## At3g47000 (Glycosyl hydrolase family protein), Arabidopsis thaliana [AT3G47000]

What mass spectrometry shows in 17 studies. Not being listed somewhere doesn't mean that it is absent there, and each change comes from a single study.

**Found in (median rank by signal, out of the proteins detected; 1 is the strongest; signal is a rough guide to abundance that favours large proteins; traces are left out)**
leaf epidermis (Arabidopsis thaliana with Fusarium graminearum) | rank 1200 of 3600 (1 study)
leaf epidermis | rank 1400 of 3700 (1 study)
rosette | rank 1600 of 4000 (2 studies, 1300 to 1800)
seedling (Arabidopsis thaliana with Actinacidiphila cocklensis) | rank 1300 of 2400 (1 study)
seedling (Arabidopsis thaliana with Actinacidiphila bryophytorum) | rank 1300 of 2400 (1 study)
root | rank 2800 of 7100 (2 studies, 1800 to 3800)
leaf | rank 1800 of 2800 (1 study)
seedling | rank 2600 of 5400 (8 studies, middle half 1900 to 2900)
whole plant | rank 2700 of 4800 (2 studies, 2200 to 3100)

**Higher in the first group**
pNHP1 line vs wild type — leaves of 28-day-old Arabidopsis thaliana plants — 1.8-fold (n=3)
pNHP2 line vs wild type — leaves of 28-day-old Arabidopsis thaliana plants — 2.1-fold (n=3)
72 h white light vs 0 h (etiolated) — whole seedlings of Arabidopsis thaliana Col-0 grown 3 days in the dark — 2-fold (n=3)
96 h white light vs 0 h (etiolated) — whole seedlings of Arabidopsis thaliana Col-0 grown 3 days in the dark — 1.8-fold (n=3)
carbon starvation vs control with carbon, in atg7 knockout — Arabidopsis thaliana plants — 2.4-fold (n=4)